**XRCC5 (X-ray repair cross complementing 5) in Equus caballus**

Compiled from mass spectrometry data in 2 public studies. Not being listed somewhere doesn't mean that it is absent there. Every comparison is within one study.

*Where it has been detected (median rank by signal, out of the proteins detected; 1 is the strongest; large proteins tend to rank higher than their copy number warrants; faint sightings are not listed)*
* common digital extensor tendon: no. 1600 of 3800 (1 study)
* deep digital flexor tendon: no. 1700 of 3900 (1 study)
* superficial digital flexor tendon: no. 2000 of 4600 (1 study)
* myofibroblasts: no. 2100 of 3200 (1 study)